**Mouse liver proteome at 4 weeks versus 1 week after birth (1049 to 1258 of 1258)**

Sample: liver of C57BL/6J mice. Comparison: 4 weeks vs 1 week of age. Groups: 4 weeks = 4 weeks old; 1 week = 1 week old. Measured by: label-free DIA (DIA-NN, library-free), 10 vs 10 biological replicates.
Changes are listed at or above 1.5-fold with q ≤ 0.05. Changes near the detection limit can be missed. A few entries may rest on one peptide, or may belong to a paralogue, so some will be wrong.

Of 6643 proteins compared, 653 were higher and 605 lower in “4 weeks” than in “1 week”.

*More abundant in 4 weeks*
  Cox7a2 [P48771] [1.7-fold, 10/10 agree]
  Aifm1 [Q9Z0X1] [1.7-fold, 10/10 agree]
  Mindy1 [Q76LS9] [1.7-fold, 10/10 agree]
  mt-Nd2 [P03893] [1.7-fold, 5/5 agree]
  Nudt12 [Q9DCN1] [1.7-fold, 10/10 agree]
  Ces1c [P23953] [1.7-fold, 10/10 agree]
  Esrp2 [Q8K0G8] [1.7-fold, 10/10 agree]
  Aldh9a1 [Q9JLJ2] [1.7-fold, 10/10 agree]
  Atg7 [Q9D906] [1.7-fold, 10/10 agree]
  Cox5a [P12787] [1.7-fold, 10/10 agree]
  Akr1a1 [Q9JII6] [1.7-fold, 10/10 agree]
  Adh5 [P28474] [1.7-fold, 10/10 agree]
  Etfrf1 [Q91V16] [1.7-fold, 10/10 agree]
  Trabd [Q99JY4] [1.7-fold, 10/10 agree]
  Cyc1 [Q9D0M3] [1.7-fold, 10/10 agree]
  Iah1 [Q9DB29] [1.7-fold, 10/10 agree]
  Papss2 [O88428] [1.7-fold, 10/10 agree]
  Atrip [Q8BMG1] [1.7-fold, 10/10 agree]
  Opa1 [P58281] [1.7-fold, 10/10 agree]
  Casp3 [P70677] [1.7-fold, 10/10 agree]
  Abcd1 [P48410] [1.7-fold, 10/10 agree]
  Gstz1 [Q9WVL0] [1.7-fold, 10/10 agree]
  Gfer [P56213] [1.7-fold, 10/10 agree]
  Rexo2 [Q9D8S4] [1.7-fold, 10/10 agree]
  Mgll [O35678] [1.7-fold, 10/10 agree]
  Rmdn3 [Q3UJU9] [1.7-fold, 10/10 agree]
  Idnk [Q8R0J8] [1.7-fold, 10/10 agree]
  Als2 [Q920R0] [1.6-fold, 10/10 agree]
  Mtch2 [Q791V5] [1.6-fold, 10/10 agree]
  Sorbs2 [Q3UTJ2] [1.6-fold, 10/10 agree]
  Got1 [P05201] [1.6-fold, 10/10 agree]
  Fech [P22315] [1.6-fold, 10/10 agree]
  Stard10 [Q9JMD3] [1.6-fold, 10/10 agree]
  Fkbp4 [P30416] [1.6-fold, 10/10 agree]
  Nit2 [Q9JHW2] [1.6-fold, 10/10 agree]
  Kif13b [A0A286YCV9] [1.6-fold, 10/10 agree]
  Mtco2 [P00405] [1.6-fold, 10/10 agree]
  Cpn2 [Q9DBB9] [1.6-fold, 10/10 agree]
  Rpusd3 [Q14AI6] [1.6-fold, 10/10 agree]
  Atp5f1d [Q9D3D9] [1.6-fold, 10/10 agree]
  Q91V76 (Ester hydrolase C11orf54 homolog) [1.6-fold, 10/10 agree]
  Pebp1 [P70296] [1.6-fold, 10/10 agree]
  Cyp2c37 [P56654] [1.6-fold, 10/10 agree]
  Bphl [Q8R164] [1.6-fold, 10/10 agree]
  Txnrd1 [Q9JMH6] [1.6-fold, 10/10 agree]
  Aldob [Q91Y97] [1.6-fold, 10/10 agree]
  Hint2 [Q9D0S9] [1.6-fold, 10/10 agree]
  Gstm7 [Q80W21] [1.6-fold, 10/10 agree]
  Mcee [Q9D1I5] [1.6-fold, 10/10 agree]
  Pecr [Q99MZ7] [1.6-fold, 10/10 agree]
  Fam210a [Q8BGY7] [1.6-fold, 10/10 agree]
  Uqcrc2 [Q9DB77] [1.6-fold, 10/10 agree]
  Dbt [P53395] [1.6-fold, 10/10 agree]
  Them4 [Q3UUI3] [1.6-fold, 10/10 agree]
  Tns2 [Q8CGB6] [1.6-fold, 10/10 agree]
  Reep3 [Q99KK1] [1.6-fold, 10/10 agree]
  Fn3krp [Q8K274] [1.6-fold, 10/10 agree]
  Slc25a22 [Q9D6M3] [1.6-fold, 10/10 agree]
  Dnajb2 [Q9QYI5] [1.6-fold, 10/10 agree]
  Dmgdh [Q9DBT9] [1.6-fold, 10/10 agree]
  Ppm1b [P36993] [1.6-fold, 10/10 agree]
  Auh [Q9JLZ3] [1.6-fold, 10/10 agree]
  Hikeshi [Q9DD02] [1.6-fold, 10/10 agree]
  Gpd1l [Q3ULJ0] [1.6-fold, 10/10 agree]
  Dhtkd1 [A2ATU0] [1.6-fold, 10/10 agree]
  Pgrmc1 [O55022] [1.6-fold, 10/10 agree]
  Park7 [Q99LX0] [1.6-fold, 10/10 agree]
  Rps27l [Q6ZWY3] [1.6-fold, 10/10 agree]
  Abhd15 [Q5F2F2] [1.6-fold, 10/10 agree]
  Trim14 [Q8BVW3] [1.6-fold, 10/10 agree]
  Cox5b [P19536] [1.6-fold, 10/10 agree]
  Acox2 [Q9QXD1] [1.6-fold, 10/10 agree]
  Apoo [Q9DCZ4] [1.6-fold, 10/10 agree]
  Mblac2 [Q8BL86] [1.6-fold, 10/10 agree]
  Dpys [Q9EQF5] [1.6-fold, 10/10 agree]
  Fastkd2 [Q922E6] [1.6-fold, 10/10 agree]
  Klhl26 [Q8BGY4] [1.6-fold, 9/9 agree]
  Uqcrc1 [Q9CZ13] [1.6-fold, 10/10 agree]
  Ifih1 [Q8R5F7] [1.6-fold, 10/10 agree]
  Gmppa [Q922H4] [1.6-fold, 10/10 agree]
  Oxsm [Q9D404] [1.6-fold, 10/10 agree]
  Irf3 [P70671] [1.6-fold, 10/10 agree]
  Ptgr2 [Q8VDQ1] [1.6-fold, 10/10 agree]
  Clmn [Q8C5W0] [1.6-fold, 10/10 agree]
  Etnppl [Q8BWU8] [1.6-fold, 10/10 agree]
  Atp5pd [Q9DCX2] [1.6-fold, 10/10 agree]
  Coq3 [Q8BMS4] [1.6-fold, 10/10 agree]
  Emc4 [Q9CZX9] [1.6-fold, 10/10 agree]
  Gmppb [Q8BTZ7] [1.6-fold, 10/10 agree]
  Nfs1 [Q9Z1J3] [1.6-fold, 10/10 agree]
  Idh3b [Q91VA7] [1.6-fold, 10/10 agree]
  Mmut [P16332] [1.6-fold, 10/10 agree]
  Ube4a [E9Q735] [1.6-fold, 10/10 agree]
  Armcx6 [Q8K3A6] [1.6-fold, 8/8 agree]
  Acot1 [O55137] [1.6-fold, 10/10 agree]
  G3bp2 [P97379] [1.6-fold, 10/10 agree]
  Dmd [P11531] [1.6-fold, 10/10 agree]
  Clybl [Q8R4N0] [1.6-fold, 10/10 agree]
  Spr [Q64105] [1.6-fold, 10/10 agree]
  Scrn2 [Q8VCA8] [1.6-fold, 10/10 agree]
  Atp5pb [Q9CQQ7] [1.6-fold, 10/10 agree]
  Ahcyl1 [Q80SW1] [1.5-fold, 10/10 agree]
  Pccb [Q99MN9] [1.5-fold, 10/10 agree]
  Hspa4l [P48722] [1.5-fold, 10/10 agree]
  Atp5f1c [Q91VR2] [1.5-fold, 10/10 agree]
  Dpyd [Q8CHR6] [1.5-fold, 10/10 agree]
  A1cf [Q5YD48] [1.5-fold, 10/10 agree]
  Grpel1 [Q99LP6] [1.5-fold, 10/10 agree]
  Slc25a23 [Q6GQS1] [1.5-fold, 10/10 agree]
  Mdh2 [P08249] [1.5-fold, 10/10 agree]
  Tbcel [Q8C5W3] [1.5-fold, 10/10 agree]
  Q8VE95 (UPF0598 protein C8orf82 homolog) [1.5-fold, 10/10 agree]
  Acsf3 [Q3URE1] [1.5-fold, 10/10 agree]
  Cycs [P62897] [1.5-fold, 10/10 agree]
  Fggy [A2AJL3] [1.5-fold, 10/10 agree]
  Tbcb [Q9D1E6] [1.5-fold, 10/10 agree]
  Mien1 [Q9CQ86] [1.5-fold, 10/10 agree]
  Idh3a [Q9D6R2] [1.5-fold, 10/10 agree]
  Parp9 [Q8CAS9] [1.5-fold, 10/10 agree]
  Sdf2l1 [Q9ESP1] [1.5-fold, 10/10 agree]
  Ppa1 [Q9D819] [1.5-fold, 10/10 agree]
  Znfx1 [Q8R151] [1.5-fold, 10/10 agree]
  C2cd2l [Q80X80] [1.5-fold, 10/10 agree]
  Ndufb3 [Q9CQZ6] [1.5-fold, 10/10 agree]
  Ppa2 [Q91VM9] [1.5-fold, 10/10 agree]
  Gsto1 [O09131] [1.5-fold, 10/10 agree]
  Atp5f1e [P56382] [1.5-fold, 10/10 agree]
  Mix23 [Q8R3Q6] [1.5-fold, 10/10 agree]
  Ndufs8 [Q8K3J1] [1.5-fold, 10/10 agree]
  Ppid [Q9CR16] [1.5-fold, 10/10 agree]
  Brap [Q99MP8] [1.5-fold, 9/10 agree]
  Atp5f1a [Q03265] [1.5-fold, 10/10 agree]
  Prdx5 [P99029] [1.5-fold, 10/10 agree]
  Wdr91 [Q7TMQ7] [1.5-fold, 10/10 agree]
  Fh [P97807] [1.5-fold, 10/10 agree]
  Tkt [P40142] [1.5-fold, 10/10 agree]
  Ctsf [Q9R013] [1.5-fold, 10/10 agree]
  Lin7a [Q8JZS0] [1.5-fold, 10/10 agree]
  Txn [P10639] [1.5-fold, 10/10 agree]

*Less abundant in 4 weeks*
  Dpysl3 [Q62188] [1.6-fold, 10/10 agree]
  Hexa [P29416] [1.6-fold, 10/10 agree]
  Neu1 [O35657] [1.6-fold, 10/10 agree]
  Cfb [P04186] [1.6-fold, 10/10 agree]
  Cybb [Q61093] [1.6-fold, 10/10 agree]
  Hnrnpa1 [P49312] [1.6-fold, 10/10 agree]
  Hip1 [Q8VD75] [1.6-fold, 10/10 agree]
  Ptpn6 [P29351] [1.6-fold, 10/10 agree]
  Cggbp1 [Q8BHG9] [1.6-fold, 10/10 agree]
  C5 [P06684] [1.6-fold, 10/10 agree]
  Abhd10 [Q6PE15] [1.6-fold, 7/7 agree]
  Pigk [Q9CXY9] [1.6-fold, 10/10 agree]
  Gnai2 [P08752] [1.6-fold, 10/10 agree]
  Sh3bgrl2 [Q8BG73] [1.6-fold, 10/10 agree]
  Numa1 [E9Q7G0] [1.6-fold, 10/10 agree]
  Uba2 [Q9Z1F9] [1.6-fold, 10/10 agree]
  Cyp2d26 [Q8CIM7] [1.6-fold, 10/10 agree]
  Camk2d [Q6PHZ2] [1.6-fold, 10/10 agree]
  Pfkl [P12382] [1.6-fold, 10/10 agree]
  Dtymk [P97930] [1.6-fold, 10/10 agree]
  Pald1 [P70261] [1.6-fold, 10/10 agree]
  Gtf2i [Q9ESZ8] [1.6-fold, 10/10 agree]
  Mcrip1 [Q3UGS4] [1.6-fold, 10/10 agree]
  Fga [E9PV24] [1.6-fold, 10/10 agree]
  Fubp3 [Q3TIX6] [1.6-fold, 10/10 agree]
  Serpinb6 [Q60854] [1.6-fold, 10/10 agree]
  Lbr [Q3U9G9] [1.6-fold, 10/10 agree]
  P4hb [P09103] [1.6-fold, 10/10 agree]
  Wdr43 [Q6ZQL4] [1.6-fold, 7/7 agree]
  Calu [O35887] [1.6-fold, 10/10 agree]
  Tubb5 [P99024] [1.6-fold, 10/10 agree]
  Smchd1 [Q6P5D8] [1.6-fold, 10/10 agree]
  Lgmn [O89017] [1.6-fold, 10/10 agree]
  Rfc2 [Q9WUK4] [1.6-fold, 10/10 agree]
  Lipt2 [Q9D009] [1.6-fold, 10/10 agree]
  Coa5 [Q99M07] [1.5-fold, 10/10 agree]
  Cnot9 [Q9JKY0] [1.5-fold, 10/10 agree]
  Slc12a7 [Q9WVL3] [1.5-fold, 10/10 agree]
  F11 [Q91Y47] [1.5-fold, 10/10 agree]
  Pla2g6 [P97819] [1.5-fold, 10/10 agree]
  Stab1 [Q8R4Y4] [1.5-fold, 10/10 agree]
  Hadhb [Q99JY0] [1.5-fold, 10/10 agree]
  Pelp1 [Q9DBD5] [1.5-fold, 10/10 agree]
  Ctnnbl1 [Q9CWL8] [1.5-fold, 10/10 agree]
  Arhgap18 [Q8K0Q5] [1.5-fold, 10/10 agree]
  Pygb [Q8CI94] [1.5-fold, 10/10 agree]
  Hprt1 [P00493] [1.5-fold, 10/10 agree]
  Gtf3c4 [Q8BMQ2] [1.5-fold, 10/10 agree]
  Mre11 [Q61216] [1.5-fold, 9/9 agree]
  Galc [P54818] [1.5-fold, 10/10 agree]
  Smarca5 [Q91ZW3] [1.5-fold, 10/10 agree]
  Hp1bp3 [Q3TEA8] [1.5-fold, 10/10 agree]
  Pld4 [Q8BG07] [1.5-fold, 10/10 agree]
  Fgb [Q8K0E8] [1.5-fold, 10/10 agree]
  Ddah2 [Q99LD8] [1.5-fold, 10/10 agree]
  Mapre1 [Q61166] [1.5-fold, 10/10 agree]
  Kng2 [Q6S9I3] [1.5-fold, 10/10 agree]
  Slk [O54988] [1.5-fold, 10/10 agree]
  Sh3bgrl [Q9JJU8] [1.5-fold, 10/10 agree]
  Dek [Q7TNV0] [1.5-fold, 10/10 agree]
  Tmpo [Q61033] [1.5-fold, 10/10 agree]
  Plbd1 [Q8VCI0] [1.5-fold, 10/10 agree]
  Grhpr [Q91Z53] [1.5-fold, 10/10 agree]
  Dip2b [Q3UH60] [1.5-fold, 10/10 agree]
  Xab2 [Q9DCD2] [1.5-fold, 10/10 agree]
  Abracl [Q4KML4] [1.5-fold, 10/10 agree]
  Dcaf7 [P61963] [1.5-fold, 9/9 agree]
  Cdc40 [Q9DC48] [1.5-fold, 9/9 agree]
  Ctps1 [P70698] [1.5-fold, 10/10 agree]
  Pc [Q05920] [1.5-fold, 10/10 agree]
  Chd2 [E9PZM4] [1.5-fold, 10/10 agree]